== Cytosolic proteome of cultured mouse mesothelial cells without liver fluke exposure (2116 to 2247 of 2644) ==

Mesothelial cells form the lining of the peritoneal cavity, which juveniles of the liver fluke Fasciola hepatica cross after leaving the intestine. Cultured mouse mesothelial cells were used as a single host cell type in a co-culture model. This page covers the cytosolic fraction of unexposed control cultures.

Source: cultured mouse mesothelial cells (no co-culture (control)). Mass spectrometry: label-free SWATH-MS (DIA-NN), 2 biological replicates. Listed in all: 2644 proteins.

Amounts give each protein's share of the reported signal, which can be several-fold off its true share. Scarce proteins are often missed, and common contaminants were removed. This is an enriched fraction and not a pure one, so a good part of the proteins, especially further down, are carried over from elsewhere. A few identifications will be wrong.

- Patl1 (Protein PAT1 homolog 1) [Q3TC46]; 12 ppm, annotated in: cytoplasm and p-body
- Fam133b (Protein FAM133B) [Q9CVI2]; 12 ppm
- Agfg1 (Arf-GAP domain and FG repeat-containing protein 1) [Q8K2K6]; 12 ppm, annotated in: nucleus and cytoplasmic vesicle
- Gpx4 (Phospholipid hydroperoxide glutathione peroxidase GPX4) [O70325]; 12 ppm, annotated in: mitochondrion and cytoplasm
- Xrn2 (5'-3' exoribonuclease 2) [Q9DBR1]; 12 ppm, annotated in: nucleus and nucleolus
- Matr3 (Matrin-3) [Q8K310]; 12 ppm, annotated in: nucleus
- Emc7 (Endoplasmic reticulum membrane protein complex subunit 7) [Q9EP72]; 12 ppm, annotated in: endoplasmic reticulum
- P4ha2 (Prolyl 4-hydroxylase subunit alpha-2) [Q60716]; 12 ppm, annotated in: endoplasmic reticulum
- Riok1 (Serine/threonine-protein kinase RIO1) [Q922Q2]; 12 ppm, annotated in: cytoplasm and cytosol
- Manf (Mesencephalic astrocyte-derived neurotrophic factor) [Q9CXI5]; 12 ppm, annotated in: secreted and endoplasmic reticulum
- Dhx36 (ATP-dependent DNA/RNA helicase DHX36) [Q8VHK9]; 12 ppm, annotated in: nucleus and cytoplasm
- Zfr (Zinc finger RNA-binding protein) [O88532]; 12 ppm, annotated in: nucleus and cytoplasm
- Sil1 (Nucleotide exchange factor SIL1) [Q9EPK6]; 12 ppm, annotated in: endoplasmic reticulum
- Ranbp9 (Ran-binding protein 9) [P69566]; 12 ppm, annotated in: cytoplasm and cell membrane
- Rbpms (RNA-binding protein with multiple splicing) [Q9WVB0]; 12 ppm, annotated in: nucleus and cytoplasm
- H1f10 (H1 histone family, member X) [Q80ZM5]; 12 ppm
- Wbp4 (WW domain-binding protein 4) [Q61048]; 12 ppm, annotated in: nucleus
- Cav1 (Caveolin-1) [P49817]; 12 ppm, annotated in: Golgi and cell membrane
- Usp4 (Ubiquitin carboxyl-terminal hydrolase 4) [P35123]; 12 ppm, annotated in: cytoplasm and nucleus
- Taco1 (Translational activator of cytochrome c oxidase 1) [Q8K0Z7]; 12 ppm, annotated in: mitochondrion
- Hook3 (Protein Hook homolog 3) [Q8BUK6]; 12 ppm, annotated in: cytoplasm and cytoskeleton
- Exosc5 (Exosome complex component RRP46) [Q9CRA8]; 12 ppm, annotated in: nucleus and nucleolus
- Naa35 (N-alpha-acetyltransferase 35, NatC auxiliary subunit) [Q6PHQ8]; 12 ppm, annotated in: cytoplasm
- Tor1a (Torsin-1A) [Q9ER39]; 12 ppm, annotated in: endoplasmic reticulum and nucleus
- Trmt1l (tRNA (guanine(27)-N(2))-dimethyltransferase) [A2RSY6]; 11 ppm, annotated in: nucleus and nucleolus
- Pkn2 (Serine/threonine-protein kinase N2) [Q8BWW9]; 11 ppm, annotated in: cytoplasm and nucleus
- Bloc1s3 (Biogenesis of lysosome-related organelles complex 1 subunit 3) [Q5U5M8]; 11 ppm, annotated in: cytoplasm
- Slc4a1ap (Solute carrier family 4 (anion exchanger), member 1, adaptor protein) [E9PX68]; 11 ppm
- Rbms2 (RNA-binding motif, single-stranded-interacting protein 2) [Q8VC70]; 11 ppm, annotated in: nucleus
- Lsg1 (Large subunit GTPase 1 homolog) [Q3UM18]; 11 ppm, annotated in: cytoplasm and endoplasmic reticulum
- Pip4k2b (Phosphatidylinositol 5-phosphate 4-kinase type-2 beta) [Q80XI4]; 11 ppm, annotated in: endoplasmic reticulum and cell membrane
- Atox1 (Copper transport protein ATOX1) [O08997]; 11 ppm
- Ntpcr (Cancer-related nucleoside-triphosphatase homolog) [Q9CQA9]; 11 ppm
- Mpp1 (55 kDa erythrocyte membrane protein) [P70290]; 11 ppm, annotated in: cell membrane and cell projection
- Ap1s2 (AP complex subunit sigma) [Q3TIV9]; 11 ppm
- Hmgn2 (Non-histone chromosomal protein HMG-17) [P09602]; 11 ppm, annotated in: nucleus and cytoplasm
- Akt1 (RAC-alpha serine/threonine-protein kinase) [P31750]; 11 ppm, annotated in: cytoplasm and nucleus
- Pex5 (Peroxisomal targeting signal 1 receptor) [O09012]; 11 ppm, annotated in: cytoplasm and cytosol
- Vps36 (Vacuolar protein-sorting-associated protein 36) [Q91XD6]; 11 ppm, annotated in: cytoplasm and endosome
- Lgalsl (Galectin-related protein) [Q8VED9]; 11 ppm
- Tbl1xr1 (F-box-like/WD repeat-containing protein TBL1XR1) [Q8BHJ5]; 11 ppm, annotated in: nucleus
- Tbc1d22a (TBC1 domain family member 22A) [Q8R5A6]; 11 ppm
- Bax (Apoptosis regulator BAX) [Q07813]; 11 ppm, annotated in: mitochondrion and cytoplasm
- Fam91a1 (Protein FAM91A1) [Q3UVG3]; 11 ppm, annotated in: Golgi and cytoplasmic vesicle
- Gmppa (Mannose-1-phosphate guanylyltransferase regulatory subunit alpha) [Q922H4]; 11 ppm, annotated in: cytoplasm
- Hnrnph2 (Heterogeneous nuclear ribonucleoprotein H2) [P70333]; 11 ppm, annotated in: nucleus and nucleoplasm
- Dcun1d5 (DCN1-like protein 5) [Q9CXV9]; 11 ppm, annotated in: nucleus and cytoplasm
- Exosc6 (Exosome complex component MTR3) [Q8BTW3]; 11 ppm, annotated in: cytoplasm and nucleus
- Slain2 (SLAIN motif-containing protein 2) [Q8CI08]; 11 ppm, annotated in: cytoplasm and cytoskeleton
- Abcb4 (Phosphatidylcholine translocator ABCB4) [P21440]; 11 ppm, annotated in: cell membrane and apical cell membrane
- Rab23 (Ras-related protein Rab-23) [P35288]; 11 ppm, annotated in: cell membrane and cytoplasm
- Enah (Protein enabled homolog) [Q03173]; 11 ppm, annotated in: cytoplasm and cytoskeleton
- Eif4e2 (Eukaryotic translation initiation factor 4E type 2) [Q8BMB3]; 11 ppm, annotated in: cytoplasm and p-body
- Clint1 (Clathrin interactor 1) [Q99KN9]; 11 ppm, annotated in: cytoplasm and perinuclear region
- Dbnl (Drebrin-like protein) [Q62418]; 11 ppm, annotated in: cytoplasm and cytoskeleton
- Rrm2 (Ribonucleoside-diphosphate reductase subunit M2) [P11157]; 11 ppm, annotated in: cytoplasm and nucleus
- Cog5 (Conserved oligomeric Golgi complex subunit 5) [Q8C0L8]; 11 ppm, annotated in: cytoplasm and cytosol
- Mpst (3-mercaptopyruvate sulfurtransferase) [Q99J99]; 11 ppm, annotated in: cytoplasm and mitochondrion
- Dcp1a (mRNA-decapping enzyme 1A) [Q91YD3]; 11 ppm, annotated in: cytoplasm and p-body
- Inppl1 (Phosphatidylinositol 3,4,5-trisphosphate 5-phosphatase 2) [Q6P549]; 11 ppm, annotated in: cytoplasm and cytosol
- Mta1 (Metastasis-associated protein MTA1) [Q8K4B0]; 11 ppm, annotated in: nucleus and cytoplasm
- Nob1 (RNA-binding protein NOB1) [Q8BW10]; 11 ppm, annotated in: nucleus
- Nucb2 (Nucleobindin-2) [P81117]; 11 ppm, annotated in: cytoplasm and perikaryon
- Usp46 (Ubiquitin carboxyl-terminal hydrolase 46) [P62069]; 11 ppm, annotated in: cytoplasm
- Tspo (Translocator protein) [P50637]; 11 ppm, annotated in: mitochondrion and membrane
- Necap1 (Adaptin ear-binding coat-associated protein 1) [Q9CR95]; 10 ppm, annotated in: cytoplasmic vesicle and clathrin-coated vesicle membrane
- Rfc2 (Replication factor C subunit 2) [Q9WUK4]; 10 ppm, annotated in: nucleus
- Gins3 (DNA replication complex GINS protein PSF3) [Q9CY94]; 10 ppm, annotated in: nucleus and chromosome
- Ubr5 (E3 ubiquitin-protein ligase UBR5) [Q80TP3]; 10 ppm, annotated in: nucleus and cytoplasm
- Ints9 (Integrator complex subunit 9) [Q8K114]; 10 ppm, annotated in: nucleus and cytoplasm
- Rprd1b (Regulation of nuclear pre-mRNA domain-containing protein 1B) [Q9CSU0]; 10 ppm, annotated in: nucleus
- Mical1 ([F-actin]-monooxygenase MICAL1) [Q8VDP3]; 10 ppm, annotated in: cytoplasm and cytoskeleton
- Abraxas2 (BRISC complex subunit Abraxas 2) [Q3TCJ1]; 10 ppm, annotated in: cytoplasm and nucleus
- Ipo8 (Importin-8) [Q7TMY7]; 10 ppm, annotated in: cytoplasm and nucleus
- Nsmce2 (E3 SUMO-protein ligase NSE2) [Q91VT1]; 10 ppm, annotated in: nucleus and chromosome
- Nadk2 (NAD kinase 2, mitochondrial) [Q8C5H8]; 10 ppm, annotated in: mitochondrion
- Polr2a (DNA-directed RNA polymerase II subunit RPB1) [P08775]; 10 ppm, annotated in: nucleus and cytoplasm
- Snx30 (Sorting nexin-30) [Q8CE50]; 10 ppm, annotated in: early endosome membrane
- Napg (Gamma-soluble NSF attachment protein) [Q9CWZ7]; 10 ppm, annotated in: membrane and Golgi
- Raly (RNA-binding protein Raly) [Q64012]; 10 ppm, annotated in: nucleus
- Mdp1 (Magnesium-dependent phosphatase 1) [Q9D967]; 10 ppm
- Atad2 (ATPase family AAA domain-containing protein 2) [Q8CDM1]; 10 ppm, annotated in: nucleus
- Mbd3 (Methyl-CpG-binding domain protein 3) [Q9Z2D8]; 10 ppm, annotated in: nucleus and chromosome
- Foxk1 (Forkhead box protein K1) [P42128]; 10 ppm, annotated in: nucleus and cytoplasm
- Dnajc10 (DnaJ homolog subfamily C member 10) [Q9DC23]; 10 ppm, annotated in: endoplasmic reticulum
- Pof1b (Protein POF1B) [Q8K4L4]; 10 ppm, annotated in: cell junction and tight junction
- Kbtbd2 (Kelch repeat and BTB domain-containing protein 2) [G3X9X1]; 10 ppm
- Frg1 (Protein FRG1) [P97376]; 10 ppm, annotated in: nucleus and cajal body
- Ptpn1 (Tyrosine-protein phosphatase non-receptor type 1) [P35821]; 10 ppm, annotated in: endoplasmic reticulum
- Luc7l3 (Luc7-like protein 3) [Q5SUF2]; 10 ppm, annotated in: nucleus
- Mapk14 (Mitogen-activated protein kinase 14) [P47811]; 10 ppm, annotated in: cytoplasm and nucleus
- Numb (Protein numb homolog) [Q9QZS3]; 10 ppm, annotated in: cell membrane and endosome membrane
- Ppp5c (Serine/threonine-protein phosphatase 5) [Q60676]; 10 ppm, annotated in: nucleus and cytoplasm
- Snx7 (Sorting nexin-7) [Q9CY18]; 10 ppm, annotated in: early endosome membrane
- Pea15 (Astrocytic phosphoprotein PEA-15) [Q62048]; 10 ppm, annotated in: cytoplasm
- Cope (Coatomer subunit epsilon) [O89079]; 10 ppm, annotated in: cytoplasm and Golgi
- Tars2 (Threonine--tRNA ligase, mitochondrial) [Q3UQ84]; 10 ppm, annotated in: mitochondrion
- Cetn3 (Centrin-3) [O35648]; 10 ppm, annotated in: cytoplasm and cytoskeleton
- Map2k3 (Dual specificity mitogen-activated protein kinase kinase 3) [O09110]; 9.9 ppm
- Prkci (Protein kinase C iota type) [Q62074]; 9.9 ppm, annotated in: cytoplasm and membrane
- Cherp (Calcium homeostasis endoplasmic reticulum protein) [Q8CGZ0]; 9.9 ppm, annotated in: cytoplasm and perinuclear region
- Msh6 (DNA mismatch repair protein Msh6) [P54276]; 9.9 ppm, annotated in: nucleus and chromosome
- Trir (Telomerase RNA component interacting RNase) [Q9D735]; 9.9 ppm
- Pofut1 (GDP-fucose protein O-fucosyltransferase 1) [Q91ZW2]; 9.9 ppm, annotated in: endoplasmic reticulum
- IntS13 (Integrator complex subunit 13) [Q8QZV7]; 9.9 ppm, annotated in: nucleus and cytoplasm
- Polr3c (DNA-directed RNA polymerase III subunit RPC3) [Q9D483]; 9.9 ppm, annotated in: nucleus
- Rbm25 (RNA-binding protein 25) [B2RY56]; 9.9 ppm, annotated in: nucleus and cytoplasm
- Cwf19l1 (CWF19-like protein 1) [Q8CI33]; 9.8 ppm
- Tsr1 (Pre-rRNA-processing protein TSR1 homolog) [Q5SWD9]; 9.8 ppm, annotated in: nucleus and nucleolus
- Aasdhppt (L-aminoadipate-semialdehyde dehydrogenase-phosphopantetheinyl transferase) [Q9CQF6]; 9.8 ppm, annotated in: cytoplasm and cytosol
- Slx9 (Ribosome biogenesis protein SLX9 homolog) [P58468]; 9.8 ppm, annotated in: nucleus and nucleolus
- Htatip2 (Protein HTATIP2) [Q9Z2G9]; 9.8 ppm, annotated in: cytoplasm
- Exoc3 (Exocyst complex component 3) [Q6KAR6]; 9.7 ppm, annotated in: cytoplasm and perinuclear region
- Ilf3 (Interleukin enhancer-binding factor 3) [Q9Z1X4]; 9.7 ppm, annotated in: nucleus and nucleolus
- Ddx20 (Probable ATP-dependent RNA helicase DDX20) [Q9JJY4]; 9.7 ppm, annotated in: cytoplasm and nucleus
- Ero1b (ERO1-like protein beta) [Q8R2E9]; 9.7 ppm, annotated in: endoplasmic reticulum
- Eps15l1 (Epidermal growth factor receptor substrate 15-like 1) [Q60902]; 9.7 ppm, annotated in: cell membrane and nucleus
- Prkar2a (cAMP-dependent protein kinase type II-alpha regulatory subunit) [P12367]; 9.7 ppm, annotated in: cytoplasm and cell membrane
- Dhx16 (Pre-mRNA-splicing factor ATP-dependent RNA helicase DHX16) [G3X8X0]; 9.7 ppm
- Qrich1 (Transcriptional regulator QRICH1) [Q3UA37]; 9.6 ppm, annotated in: nucleus and cytoplasm
- Pdhb (Pyruvate dehydrogenase E1 component subunit beta, mitochondrial) [Q9D051]; 9.6 ppm, annotated in: mitochondrion
- Tst (Thiosulfate sulfurtransferase) [P52196]; 9.5 ppm, annotated in: mitochondrion
- Lrp1 (Prolow-density lipoprotein receptor-related protein 1) [Q91ZX7]; 9.5 ppm, annotated in: cell membrane and membrane
- Galt (Galactose-1-phosphate uridylyltransferase) [Q03249]; 9.5 ppm
- Ubqln4 (Ubiquilin-4) [Q99NB8]; 9.4 ppm, annotated in: nucleus and cytoplasm
- Ap3b2 (AP-3 complex subunit beta-2) [Q9JME5]; 9.4 ppm, annotated in: cytoplasmic vesicle and clathrin-coated vesicle membrane
- Csnk1d (Casein kinase I isoform delta) [Q9DC28]; 9.4 ppm, annotated in: cytoplasm and nucleus
- Pkn1 (Serine/threonine-protein kinase N1) [P70268]; 9.3 ppm, annotated in: cytoplasm and nucleus
- Coa6 (Cytochrome c oxidase assembly factor 6 homolog) [Q8BGD8]; 9.3 ppm, annotated in: mitochondrion
- Pdcd11 (Protein RRP5 homolog) [Q6NS46]; 9.3 ppm, annotated in: nucleus and nucleolus
- Exosc2 (Exosome complex component RRP4) [Q8VBV3]; 9.3 ppm, annotated in: cytoplasm and nucleus
- Mettl13 (eEF1A lysine and N-terminal methyltransferase) [Q91YR5]; 9.3 ppm, annotated in: cytoplasm and nucleus